== Tc00.1047053506833.60 (UV excision repair protein RAD23) in Trypanosoma cruzi [Q4CYX4] ==

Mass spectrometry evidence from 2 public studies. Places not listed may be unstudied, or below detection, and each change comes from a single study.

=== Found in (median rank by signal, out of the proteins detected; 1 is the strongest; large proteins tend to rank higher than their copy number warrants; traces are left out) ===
* cultured cells  no. 420 of 1900 (1 study)
* trypomastigotes  no. 800 of 3400 (1 study)
* amastigotes  no. 1300 of 4700 (1 study)
* cultured cells  no. 860 of 1900 (1 study)
* epimastigotes  no. 2400 of 7500 (1 study)